# KLHL14 Kelch-like protein 14 in Homo sapiens

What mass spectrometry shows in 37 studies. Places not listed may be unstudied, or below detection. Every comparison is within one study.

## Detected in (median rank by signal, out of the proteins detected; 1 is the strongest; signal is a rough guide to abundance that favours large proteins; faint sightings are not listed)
• NIH:OVCAR-3 cells	#1100 of 4900 (1 study)
• chronic lymphocytic leukemia cells	#1800 of 4000 (2 studies, 620 to 3000)
• OVSAHO cells	#2100 of 5000 (1 study)
• Ishikawa cells	#2700 of 6800 (1 study)
• cerebral organoids	#3300 of 7200 (4 studies, 2400 to 4600)
• ovarian tumor	#3600 of 8100 (2 studies, 3000 to 4300)
• KURAMOCHI cells	#3000 of 5100 (1 study)
• JeKo-1 cells	#3500 of 5500 (1 study)
• HepG2 cells	#4200 of 7800 (8 studies, middle half 3500 to 4500)
• brain organoids (Homo sapiens with Oropouche virus)	#3500 of 5200 (1 study)
• COR-L24 cells	#4600 of 8500 (1 study)
• iPSC-derived midbrain progenitor cells	#4100 of 6700 (1 study)
• hESC-derived organoids	#4300 of 7200 (1 study)
• A2780 cells	#4400 of 7300 (1 study)
• kidney	#4300 of 6400 (1 study)
• PANC-1 cells	#5100 of 8600 (1 study)
• iPSC-derived dopaminergic neurons	#5300 of 8800 (1 study)
• induced neurons	#5200 of 7600 (1 study)
• HEK293 cells	#5800 of 8700 (1 study)
• iPSC-derived cardiomyocytes	#6600 of 11000 (1 study)

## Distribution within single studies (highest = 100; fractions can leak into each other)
• CAL-51 cells 100, HCC1143 cells 19, BT-20 cells 10, T47D cells 10, down to SUM149PT cells 8
• 380 cells 100, SEM cells 94, TANOUE cells 87, MN-60 cells 78, down to A3 cells 7
• NIH:OVCAR-3 cells 100, OVSAHO cells 45, KURAMOCHI cells 25, IGROV1 cells 12, down to A2780 cells 8

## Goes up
• 10-week cortical organoids differentiated from human induced pluripotent stem cells vs human induced pluripotent stem cells (UCLiOO017-A-1 line) | cortical organoids (IDMA medium) vs undifferentiated iPSCs | quantified only in IDMA organoid (n=3)
• 10-week cortical organoids differentiated from human induced pluripotent stem cells vs human induced pluripotent stem cells (UCLiOO017-A-1 line) | cortical organoids (BrainPhys medium) vs undifferentiated iPSCs | quantified only in BrainPhys organoid (n=3)
• laser-microdissected epithelial cells from human fallopian tube lesions and high-grade serous carcinoma | STIL vs FOXJ1-negative epithelium | 1.8-fold (n=8)
• laser-microdissected epithelial cells from human fallopian tube lesions and high-grade serous carcinoma | invasive carcinoma vs FOXJ1-negative epithelium | 2.5-fold (n=6)
• human iPSC-derived cells carrying doxycycline-inducible NGN2, cultured feeder-free | day 14 of neuronal induction vs undifferentiated iPSCs | 5.4-fold (n=3)
• human KOLF2.1J iPSCs differentiated into neurons in culture | day 21 of neuronal differentiation vs undifferentiated iPSCs | quantified only in day 21 (n=5)
• human SU-DHL-6 diffuse large B cell lymphoma cells | EZH2 inhibitor vs DMSO | 3.7-fold (n=4)
• human SU-DHL-6 diffuse large B cell lymphoma cells | DOT1L inhibitor plus EZH2 inhibitor vs DMSO | 3.9-fold (n=4)

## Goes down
• primary B cells isolated from human peripheral blood and cultured | EBV infection (2 days) vs uninfected | 1.9-fold (n=3)
• primary B cells isolated from human peripheral blood and cultured | EBV infection (4 days) vs uninfected | 2.5-fold (n=3)
• primary B cells isolated from human peripheral blood and cultured | EBV infection (7 days) vs uninfected | 2.9-fold (n=3)
• primary B cells isolated from human peripheral blood and cultured | EBV infection (14 days) vs uninfected | 3-fold (n=3)
• primary B cells isolated from human peripheral blood and cultured | EBV infection (28 days) vs uninfected | 3.4-fold (n=3)
• human JeKo-1 mantle cell lymphoma cells with CRISPR activation | CTL019 CAR-T cells (3 days) vs no CAR-T cells, non-targeting control | 3.6-fold (n=3)
• hSYN1::dTomato-positive cells FACS-sorted from telencephalic organoids grown from human H9 dual reporter stem cells | day 120 vs day 40 in hSYN1::dTomato+ neurons | 1.4-fold (n=3)
• human PANC-1 pancreatic cancer cells | RMC-7977 (168 h) vs DMSO | 1.6-fold (n=3)

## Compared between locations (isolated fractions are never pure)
• Homo sapiens | KURAMOCHI vs OVSAHO cells | 1.8-fold lower (n=6)
• Homo sapiens | KURAMOCHI vs NIHOVCAR3 cells | 3.9-fold lower (n=6)